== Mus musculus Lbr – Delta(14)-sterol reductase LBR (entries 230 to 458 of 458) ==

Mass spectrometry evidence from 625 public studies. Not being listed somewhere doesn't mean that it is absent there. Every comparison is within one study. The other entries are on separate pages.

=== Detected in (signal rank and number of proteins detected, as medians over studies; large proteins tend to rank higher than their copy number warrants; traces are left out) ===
• cortical astrocytes — no. 1900 of 6500 (1 study)
• forepaw — no. 1400 of 3500 (1 study)
• bone marrow-derived dendritic cells — no. 1300 of 2900 (2 studies, 780 to 1700)
• 2-cell embryo — no. 1100 of 2200 (1 study)
• mini-oocytes — no. 1800 of 6000 (1 study)
• epididymal white adipose tissue — no. 1800 of 5500 (4 studies, 1500 to 2200)
• skin — no. 1200 of 2700 (3 studies, 660 to 1600)
• lung tumor-derived cells — no. 1000 of 1800 (1 study)
• colonic mucus — no. 930 of 1500 (1 study)
• back skin — no. 1400 of 3600 (1 study)
• Pfa1 embryonic fibroblasts — no. 1100 of 1900 (1 study)
• nucleus pulposus — no. 1600 of 4300 (1 study)
• flexor digitorum brevis muscle — no. 1000 of 1700 (1 study)
• testis — no. 1800 of 5500 (8 studies, middle half 1500 to 2000)
• thoracic aorta — no. 2200 of 7900 (1 study)
• aorta — no. 1700 of 4400 (3 studies, 1500 to 2600)
• pancreatic islets — no. 2000 of 5900 (5 studies, 1200 to 2600)
• skeletal muscle — no. 1600 of 3700 (10 studies, middle half 1400 to 2100)
• sciatic nerve — no. 2200 of 6700 (4 studies, 820 to 3300)
• MIN6 cells — no. 2000 of 5600 (2 studies, 1500 to 2500)
• muscle — no. 1600 of 3500 (2 studies, 1500 to 1700)
• MPC3 cells — no. 1400 of 2500 (1 study)
• forebrain excitatory neurons — no. 1800 of 4700 (1 study)
• mIMCD-3 cells — no. 1900 of 5100 (2 studies, 930 to 2900)
• tendon — no. 1600 of 3600 (1 study)
• kidney (Mus musculus with Mouse kidney parvovirus) — no. 1200 of 2100 (1 study)
• brown adipose tissue — no. 2000 of 5300 (7 studies, 1600 to 3000)
• heart — no. 1800 of 4400 (24 studies, middle half 1300 to 2100)
• tibialis anterior muscle — no. 1500 of 3000 (1 study)
• dorsal root ganglion — no. 2500 of 7900 (3 studies, 1300 to 3200)
• C2C12 myotubes — no. 2000 of 5400 (2 studies, 1900 to 2200)
• neural retina — no. 2200 of 6200 (2 studies, 2100 to 2400)
• neuroblastoma tumor — no. 2600 of 8200 (2 studies, 970 to 4200)
• liver — no. 2100 of 5300 (64 studies, middle half 1600 to 2700)
• gonadal adipose tissue — no. 2300 of 6400 (1 study)
• triceps brachii muscle — no. 1300 of 2000 (1 study)
• gastrocnemius muscle — no. 2000 of 4700 (2 studies, 1700 to 2200)
• cortical neurons (Mus musculus with West Nile virus) — no. 2000 of 4800 (1 study)
• subcutaneous white adipose tissue — no. 2300 of 6100 (3 studies, 1200 to 2600)
• cecal submucosal edema — no. 1400 of 2100 (1 study)
• oocytes and preimplantation embryos — no. 1600 of 2600 (1 study)
• primary hepatocytes — no. 2200 of 4900 (2 studies, 1800 to 2600)
• cortical neurons — no. 2500 of 5800 (6 studies, 770 to 3200)
• muscle-tendon junction — no. 1900 of 3400 (1 study)
• bone marrow-derived dendritic cells (Mus musculus with Murine coronavirus) — no. 1700 of 2600 (1 study)
• kidney medullary cells — no. 2100 of 4200 (1 study)
• quadriceps muscle — no. 2300 of 4700 (2 studies, 2200 to 2300)
• lens — no. 1800 of 3100 (2 studies, 1800 to 1900)
• granulosa cells — no. 1900 of 3200 (1 study)
• cerebral cortex — no. 2700 of 6500 (4 studies, 1100 to 3900)
• pericytes — no. 2400 of 5000 (1 study)
• sperm — no. 2400 of 4700 (2 studies, 2300 to 2400)
• cerebellum — no. 2800 of 6400 (4 studies, 700 to 3800)
• thalamus — no. 3400 of 8800 (1 study)
• brain — no. 3100 of 6900 (15 studies, middle half 2300 to 4100)
• retina — no. 3000 of 5400 (6 studies, 2400 to 4800)
• striatum — no. 3800 of 8300 (2 studies, 3500 to 4100)
• calvarial osteoblasts — no. 3000 of 4800 (1 study)
• primary neurons — no. 4100 of 9200 (1 study)
• podocytes — no. 3200 of 5500 (2 studies, 1200 to 5200)
• prefrontal cortex — no. 3400 of 5600 (4 studies, 3100 to 4000)
• cortical cultures — no. 3000 of 4200 (1 study)
• hippocampus — no. 3700 of 6400 (6 studies, 2900 to 5500)
• cortex — no. 3800 of 6700 (1 study)
• astrocytes — no. 4100 of 6800 (2 studies, 3700 to 4600)
• ML-1 cells — no. 4600 of 7000 (1 study)
• hypothalamus — no. 4600 of 7100 (2 studies, 4600 to 4700)

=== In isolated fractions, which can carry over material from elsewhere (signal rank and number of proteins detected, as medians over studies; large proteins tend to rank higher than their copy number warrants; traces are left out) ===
• pluripotent stem cells, chromatin — no. 65 of 5600 (1 study)
• bone marrow, membranes — no. 120 of 8500 (1 study)
• epiblast stem cells, chromatin — no. 130 of 4000 (1 study)
• induced regulatory T cells, cell surface — no. 100 of 2400 (1 study)
• early differentiated embryonic stem cells, chromatin — no. 170 of 4200 (1 study)
• bone marrow neutrophils, neutrophil extracellular traps — no. 230 of 4600 (1 study)
• brain microvessels, microvascular fragments — no. 340 of 9100 (1 study)
• B16-F10 cells, protein aggregates — no. 140 of 1400 (1 study)
• embryonic stem cells, chromatin — no. 230 of 3400 (6 studies, 40 to 300)
• liver, pericentric heterochromatin — no. 190 of 2100 (1 study)
• neocortex, polysomes — no. 190 of 2000 (1 study)
• stem cells, chromatin — no. 330 of 4300 (1 study)
• spleen, integral membranes — no. 250 of 2200 (1 study)
• embryonic stem cells, cell surface — no. 180 of 1000 (1 study)
• C2C12 cells, nucleus — no. 440 of 5800 (1 study)
• embryonic stem cells, mitotic chromosomes — no. 330 of 3100 (1 study)
• embryonic stem cells, nucleus — no. 440 of 4900 (2 studies, 300 to 590)
• J774 macrophages, light membranes — no. 350 of 3100 (1 study)
• GT1-7 cells, mitochondria — no. 380 of 3400 (1 study)
• lung, integral membranes — no. 330 of 2200 (1 study)
• bone marrow neutrophils, neutrophil extracellular traps (Mus musculus with SFTS virus) — no. 500 of 4200 (1 study)
• intestine, integral membranes — no. 350 of 1900 (1 study)
• urinary bladder, integral membranes — no. 340 of 1800 (1 study)
• leptotene/zygotene spermatocytes, chromatin — no. 340 of 1700 (1 study)
• E0771 LM2 cells, plasma membrane — no. 490 of 3300 (1 study)
• RAW264.7 cells, phagosomes — no. 480 of 2800 (1 study)
• testis, 80S ribosomes — no. 330 of 1300 (1 study)
• C2C12 cells, cytoplasm — no. 770 of 6900 (1 study)
• GT1-7 cells, light organelle pellet — no. 600 of 3500 (1 study)
• neocortex, 80S ribosomes — no. 520 of 2200 (1 study)
• intestinal organoids, mitochondria — no. 580 of 2700 (1 study)
• embryonic fibroblasts, chromatin gradient fraction 4 — no. 510 of 1900 (1 study)
• small intestinal epithelial cells, membranes — no. 950 of 6400 (1 study)
• embryonic stem cells, nuclear extract — no. 880 of 3800 (1 study)
• T-cell blasts, exosomes — no. 910 of 3100 (1 study)
• heart, membranes — no. 1400 of 4900 (1 study)
• lung, nuclear extract — no. 1800 of 7400 (1 study)
• mesothelial cells, membranes — no. 1600 of 6000 (1 study)

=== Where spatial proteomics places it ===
• nucleus — liver, RAW264.7 cells

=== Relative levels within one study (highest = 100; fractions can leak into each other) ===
• glomerular endothelial cells 100, mesangial cells 50, podocytes 12
• kidney 100, liver 52, brain 32
• lung 100, spleen 65, thymus 47, kidney 1
• microglia 100, cultured microglia 13, BV-2 cells 4
• kidney 100, liver 56, brain 37
• bone marrow 100, spleen 68, lung 63, small intestine 32, down to brain 4
• dorsal root ganglion 100, paw skin 97, dorsal spinal cord 31, sciatic nerve 28
• fractions of neural stem cells: nucleus 100, whole 68, cytosol 2
• fractions of 4T1 cells: 2800 g pellet 100, blebbisomes 68, large extracellular vesicles 55, motile vesicles 17, down to small extracellular vesicles 14

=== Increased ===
• blastocysts from C57BL/6J female x PWK/PhJ male mice, cultured in vitro from 8-cell embryos vs full-grown oocytes of C57BL/6J female mice | blastocyst vs full-grown oocyte | 2.2x (n=2)
• interscapular brown adipose tissue of mice | high-fat diet vs normal chow diet | 1.3x (n=4)
• C2C12 mouse myotubes | sorafenib vs DMSO | 1.9x (n=3)
• decellularized extracellular matrix of colon from mice | DSS colitis day 38 vs healthy | 2.1x (n=5)
• decellularized extracellular matrix of colon from mice | DSS colitis day 80 vs healthy | 2.4x (n=5)
• isolated colonic epithelial cells of mice | Citrobacter rodentium infection (14 days) vs uninfected, in epithelial Dhps-deleted mice | 1.6x (n=3)
• mouse embryonic fibroblasts and early iPSC colonies during reprogramming with Yamanaka factors | CYLD-deficient vs wild-type, day 4 of reprogramming | 1.7x (n=3)
• neutrophils differentiated from mouse Hoxb8 cells for 4 days vs mouse Hoxb8 cell-derived progenitors, before differentiation | day 4 neutrophils vs day 0 progenitors, control cells | 2.4x (n=3)
• intestinal epithelial cells isolated from the colon of mice | wild-type Citrobacter rodentium infection vs uninfected | 1.6x (n=2)
• cultured mouse keratinocytes co-cultured with dermal fibroblasts | Foxn1 overexpression vs GFP control, both in normoxia | 1.6x
• cultured mouse keratinocytes co-cultured with dermal fibroblasts | Foxn1 overexpression vs GFP control, both in hypoxia | 1.6x
• kidney of adult mice | unilateral ureteral obstruction vs sham operation | 4.9x (n=5)
• liver of male C57BL/6 mice | CCl4 vs olive oil control | 1.4x (n=3)
• cultured primary mouse mast cells | IgE and IL-33 vs untreated | 1.7x (n=4)
• cultured primary mouse mast cells | IL-4 and IL-33 vs untreated | 1.6x (n=4)
• cultured primary mouse mast cells | IgE, IL-4 and IL-33 vs untreated | 1.6x (n=4)
• mouse embryonic fibroblast (MEF) cells | osmotic stress (sucrose 450 mosm/L, 24 h) vs control medium, both mock transfected | 1.7x (n=5)
• purified monocytic myeloid-derived suppressor cells differentiated ex vivo from bone marrow of C57BL/6 mice vs ex vivo differentiated bone marrow-derived myeloid cells of C57BL/6 mice cultured in B16F0-MCSF conditioned medium | monocytic MDSC vs TAM | 6.2x (n=3)
• oocytes isolated from mouse ovaries | postnatal day 5 vs day 2 | 3x (n=6)
• oocytes isolated from mouse ovaries | postnatal day 10 vs day 5 | 1.5x (n=6)
• pancreas of mice | cerulein-induced acute pancreatitis vs sham | 1.9x (n=6)
• primary hepatocytes isolated from liver of adult male C57BL/6NTac mice and 2D-cultured vs liver of adult male C57BL/6NTac mice | 24 h 2D culture of primary hepatocytes vs whole liver | 3.5x (n=8)
• right ventricle of mice | Pkp2 conditional knockout vs control | 1.3x (n=5)
• skin of mice | skin incision vs sham | 2.3x (n=3)
• tears of adult male mice | corneal abrasion (18 h) vs basal, in Pax6+/- mutant mice | 3.8x (n=5)

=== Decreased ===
• secreted proteins in concentrated culture supernatant of mouse 9091 pancreatic cancer cells | trametinib plus nintedanib (3 days) vs untreated | 3.2x (n=3)
• secreted proteins in concentrated culture supernatant of mouse 9091 pancreatic cancer cells | trametinib plus nintedanib (7 days) vs untreated | 2x (n=3)
• primary B cells from mouse lymph nodes, activated in culture | LPS + IL-4 stimulation vs naive | 2x (n=3)
• primary B cells from mouse lymph nodes | activated vs naive | 1.8x (n=3)
• CD19+ B cells sorted from lymph nodes of adult C57BL/6 mice | LPS and IL-4 (24 h) vs naive | 1.8x (n=3)
• B cells purified from lymph nodes of adult C57BL/6 mice | anti-CD40 + IL-4 (40 h) vs naive | 2.5x (n=3)
• B cells purified from lymph nodes of adult C57BL/6 mice | anti-IgM (40 h) vs naive | 2.6x (n=3)
• B cells purified from lymph nodes of adult C57BL/6 mice | anti-IgM + anti-CD40 (40 h) vs naive | 3.1x (n=3)
• B cells purified from lymph nodes of adult C57BL/6 mice | anti-IgM + anti-CD40 + IL-4 (40 h) vs naive | 3.5x (n=3)
• B cells purified from lymph nodes of adult C57BL/6 mice | anti-IgM + IL-4 (40 h) vs naive | 3.6x (n=3)
• sorted CD45-intermediate B220-intermediate IgM-negative pro- and pre-B cell precursors from bone marrow of mice | leukemia with heterozygous mutant IL7R vs control pro/pre-B cells | 1.5x (n=3)
• brain of C57BL/6J mice | 4 weeks vs 1 week of age | 1.8x (n=9)
• CD8+ T cells from wild-type mice | CD3/CD28 stimulation for 48 h vs not stimulated, Foxk1 knockout | 3.8x (n=4)
• mouse E14Tg2a embryonic stem cells | 2iL to serum/LIF for 1 day vs 2iL | 1.7x (n=3)
• immortalized bone-marrow-derived macrophages from mice | Pam3CSK4 priming then transfected Kdo2-lipid A vs untreated | 1.7x (n=3)
• inguinal white adipose tissue of adult male C57BL/6J mice | high-fat diet-induced obesity vs chow-fed control | 2.4x (n=5)
• whole lenses of postnatal day 1 C57BL/6J mice vs whole lenses of embryonic day 15.5 C57BL/6J mice | postnatal day 1 vs embryonic day 15.5, wild type | 1.8x (n=3)
• liver of C57BL/6J mice | 4 weeks vs 1 week of age | 1.6x (n=10)
• cell-surface proteins captured from mouse M1 myeloid leukemia cells | MARCH1 overexpression vs control vector | 1.6x (n=5)
• allograft tumors of mouse melanoma cells grown in C57BL/6 mice | Ndufs4 knockout vs non-targeting control | 1.3x (n=4)
• mouse MH22a hepatoma cells | tirapazamine-resistant subline (kept in 5 µM tirapazamine) vs parental line | 1.3x (n=3)
• oocyte-like cells (mini-oocytes) induced in culture from mouse embryonic stem cells vs fully grown oocytes collected from ovaries of mice | 4F mini-oocytes (day 21) vs in vivo fully grown oocytes | 1.6x (n=3)
• naive CD4+ T cells purified from spleens of mice | 24 h activation with anti-CD3/CD28 vs resting, young mice | 2.2x (n=3)
• oocytes isolated from mouse ovaries | postnatal day 15 vs day 10 | 1.5x (n=6)
• phagosomes isolated from RAW264.7 mouse macrophages | IFN-γ activation vs resting | 2.7x (n=3)
• flow-sorted splenic CD4+ T cells from Plasmodium chabaudi-infected mice at day 6 of infection | activated (CD11a-positive) vs control (CD11a-negative) CD4+ T cells, in wild-type mice | 1.8x (n=3)
• flow-sorted splenic CD4+ T cells from Plasmodium chabaudi-infected mice at day 6 of infection | activated (CD11a-positive) vs control (CD11a-negative) CD4+ T cells, in P2rx7 knockout mice | 1.8x (n=3)

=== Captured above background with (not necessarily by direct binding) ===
• streptavidin pull-downs of V5-FZD4-BioID from mouse bEnd.3 brain endothelial cells vs streptavidin pull-downs of GFP-BioID from mouse bEnd.3 brain endothelial cells | FZD4-BioID pull-down vs GFP-BioID pull-down | 5.8x (n=2)
• streptavidin pull-downs of biotinylated proteins from BV-2 mouse microglia expressing TurboID alone vs streptavidin pull-downs of biotinylated proteins from untransduced BV-2 mouse microglia | TurboID-expressing cells vs untransduced cells, both with biotin and PBS | 14x (n=3)
• BiCAP GFP-trap pull-downs of FAM134B1-Venus fragment complexes from C2C12 myotubes | doxycycline-induced V2 complementation vs no doxycycline | 4x (n=4)
• BiCAP GFP-trap pull-downs of FAM134B1-Venus fragment complexes from C2C12 myotubes | FAM134B1/FAM134B2 complex pull-down vs uninduced control | 4.8x (n=4)
• anti-GFP pull-downs from mouse CAD cells | GFP-Eps8 pull-down vs GFP alone, both untreated | quantified only in Eps8 untreated (n=5)
• Strep-Tactin pull-downs from short-term expanded primary CD4+ T cells of mice | CD5-OST pull-down vs wild-type control pull-down, not stimulated | 2.7x (n=3)
• Strep-Tactin pull-downs from short-term expanded primary CD4+ T cells of mice | CD5-OST pull-down vs wild-type control pull-down, anti-CD3 and anti-CD4 stimulation for 30 s | 3x (n=3)
• Strep-Tactin pull-downs from short-term expanded primary CD4+ T cells of mice | CD5-OST pull-down vs wild-type control pull-down, anti-CD3 and anti-CD4 stimulation for 120 s | 3.4x (n=3)
• Strep-Tactin pull-downs from short-term expanded primary CD4+ T cells of mice | CD5-OST pull-down vs wild-type control pull-down, anti-CD3 and anti-CD4 stimulation for 300 s | 3.1x (n=3)
• biotin-labeled proteins enriched from mouse cerebellum after in vivo photo-proximity labeling with labeling reagent 2 | Nb381-DBF (GRID2-targeted) vs MBF-COOH photosensitizer | quantified only in Nb381-DBF (n=2)
• anti-FLAG pull-downs from mouse embryonic fibroblasts | HDAC1-FLAG pull-down vs control pull-down | quantified only in HDAC1-FLAG (n=4)
• streptavidin pull-downs of EdU-labelled DNA-bound proteins from murine polyomavirus-infected C57 mouse embryonic fibroblasts | EdU pulse-chase (2 h) vs DMSO control with 2 h chase | 11x (n=5)
• EU-RNA click-chemistry pull-downs from mouse embryonic stem cells | EU-labelled vs no-EU control, 0 h of NANOG degradation | 4.6x (n=3)
• EU-RNA click-chemistry pull-downs from mouse embryonic stem cells | EU-labelled vs no-EU control, 2 h of NANOG degradation | 5.5x (n=3)
• EU-RNA click-chemistry pull-downs from mouse embryonic stem cells | EU-labelled vs no-EU control, 6 h of NANOG degradation | 2.7x (n=3)
• anti-HA pull-downs from mouse N2a cells stably expressing HA-FLAG-tagged proteins | HA-FLAG-CCNF pull-down vs HA-FLAG-TBC1D7 pull-down | 2.7x (n=3)
• anti-FLAG pull-downs from conditionally immortalized mouse podocytes (hsMPs) expressing 3XFLAG-tagged protein | 3XFLAG-TAZ pull-down vs 3XFLAG-Ruby pull-down | quantified only in TAZ bait (n=5)

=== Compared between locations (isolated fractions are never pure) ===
• extracellular vesicles from mouse 4T1 breast cancer cells | MoVes vs large EVs | 3.7x lower (n=3)
• Mus musculus | brain capillary fraction vs whole brain lysate | 11x higher (n=4)
• Mus musculus | isolated brain endothelial cells vs full brain tissue | 69x higher (n=4)
• Mus musculus | GFP-positive interneurons vs GFP-negative cells, both from sham mice | 1.6x lower (n=6)
• Mus musculus | dorsal spinal cord vs dorsal root ganglia | 3.2x lower (n=6)
• FACS-sorted cells from mouse embryonic stem cell-derived gastruloids | BFP-positive vs reporter-negative cells | 1.6x higher (n=3)
• Mus musculus | kidney vs brain | 3.1x higher (n=2)
• Mus musculus | kidney vs brain | 2.7x higher (n=2)
• Mus musculus | abscess vs cortex, 4 days post infection | 16x higher (n=3)
• Mus musculus | abscess vs cortex, 10 days post infection | 22x higher (n=2)
• Mus musculus | liver vs brain | 1.6x higher (n=2)
• Mus musculus liver | pericentric heterochromatin vs whole nuclei, liver | 14x higher (n=3)
• Mus musculus | liver vs brain | 1.5x higher (n=2)
• Mus musculus | lung vs kidney | 66x higher (n=3)
• Mus musculus nuclear extract | lung vs liver, ZT10 | 3.1x higher (n=3)
• Mus musculus | mesangial cells vs endothelial cells | 2x lower (n=5)
• mouse neural stem cells | nucleus vs cytosol | 40x higher (n=4)
• Mus musculus | podocytes vs endothelial cells | 7.8x lower (n=5)
• Mus musculus | preCFU-E vs preMegE, both wild type | 1.9x lower (n=3)
• Mus musculus T-cell blasts | TIS vs parental cell lysate | 10x lower (n=3)
• Mus musculus T-cell blasts | exosomes vs parental cell lysate | 3.5x lower (n=3)
• Mus musculus T-cell blasts | TIS vs parental cell lysate | 4x lower (n=3)
• Mus musculus T-cell blasts | exosomes vs parental cell lysate | 8.6x lower (n=3)

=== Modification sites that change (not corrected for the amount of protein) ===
• S101 phosphorylation (Q3U9G9): mouse 3T3-L1 adipocytes differentiated in culture | chronic insulin vs untreated, both insulin-stimulated | 1.5x lower (n=4)
• S101 phosphorylation (Q3U9G9): mouse NIH3T3 cell clones stably expressing human Erk1 | BVD-523 vs no inhibitor, wild-type Erk1, day 3 | 5.4x lower (n=3)
• S101 phosphorylation (Q3U9G9): mouse NIH3T3 cell clones stably expressing human Erk1 | BVD-523 vs no inhibitor, Erk1 R84S, day 3 | 4.3x lower (n=3)
• S103 phosphorylation (Q3U9G9): mouse 3T3-L1 adipocytes differentiated in culture | dexamethasone vs untreated, both insulin-stimulated | 2.5x lower (n=4)
• S103 phosphorylation (Q3U9G9): mouse 3T3-L1 adipocytes differentiated in culture | dexamethasone vs untreated, both unstimulated | 3.3x lower (n=4)
• S103 phosphorylation (Q3U9G9): liver of mice | long-acting glucagon analogue vs vehicle, chow diet | 1.6x lower (n=4)
• S140 phosphorylation (Q3U9G9): mouse Ba/F3 pro-B cells expressing JAK2 | ruxolitinib and EPO vs EPO alone, wild-type JAK2 | 2x lower (n=4)
• S166 phosphorylation (Q3U9G9): ULK1/ULK2 double knockout mouse embryonic fibroblasts | human ULK1 re-expression vs vector control, both starved in HBSS | 7.4x higher (n=5)
• S192 phosphorylation (Q3U9G9): ULK1/ULK2 double knockout mouse embryonic fibroblasts | human ULK1 re-expression vs vector control, both starved in HBSS | 3.1x higher (n=5)
• S65 phosphorylation (Q3U9G9): mouse Ba/F3 cells expressing FLT3-ITD with the insertion in the juxtamembrane domain | quizartinib (24 h) vs untreated | 13x lower (n=4)
• S67 phosphorylation (Q3U9G9): mouse 3T3-L1 adipocytes differentiated in culture | dexamethasone vs untreated, both unstimulated | 3.2x lower (n=4)
• S67 phosphorylation (Q3U9G9): mouse Ba/F3 pro-B cells expressing JAK2 | JAK2 V617F vs wild-type JAK2, both untreated | 2.8x lower (n=4)
• S69 phosphorylation (Q3U9G9): mouse 3T3-L1 adipocytes differentiated in culture | dexamethasone vs untreated, both insulin-stimulated | 4.6x lower (n=4)
• S69 phosphorylation (Q3U9G9): mouse 3T3-L1 adipocytes differentiated in culture | dexamethasone vs untreated, both unstimulated | 4.6x lower (n=4)
• S69 phosphorylation (Q3U9G9): mouse Ba/F3 pro-B cells expressing JAK2 | JAK2 V617F vs wild-type JAK2, both untreated | 6x lower (n=4)
• S69 phosphorylation (Q3U9G9): ULK1/ULK2 double knockout mouse embryonic fibroblasts | HBSS starvation (1 h) vs fed DMEM, in ULK1-re-expressing cells | 1.5x lower (n=5)
• S71 phosphorylation (Q3U9G9): mouse 3T3-L1 adipocytes differentiated in culture | dexamethasone vs untreated, both insulin-stimulated | 2.1x lower (n=4)
• S71 phosphorylation (Q3U9G9): mouse 3T3-L1 adipocytes differentiated in culture | dexamethasone vs untreated, both unstimulated | 4.4x lower (n=4)
• S71 phosphorylation (Q3U9G9): ULK1/ULK2 double knockout mouse embryonic fibroblasts | HBSS starvation (1 h) vs fed DMEM, in ULK1-re-expressing cells | 1.6x lower (n=5)
• S73 phosphorylation (Q3U9G9): mouse 3T3-L1 adipocytes differentiated in culture | dexamethasone vs untreated, both insulin-stimulated | 1.9x lower (n=4)
• S88 phosphorylation (Q3U9G9): Erk1-knockout, Erk2-null mouse embryonic stem cells expressing analogue-sensitive Erk2 Q103A and inducible cRAF-ErT2 | 4OHT induction of cRAF-ErT2 (2 h) vs non-induced, both with DMSO | 2.3x lower (n=3)
• S90 phosphorylation (Q3U9G9): Erk1-knockout, Erk2-null mouse embryonic stem cells expressing analogue-sensitive Erk2 Q103A and inducible cRAF-ErT2 | 4OHT induction of cRAF-ErT2 (2 h) vs non-induced, both with DMSO | 2.8x lower (n=3)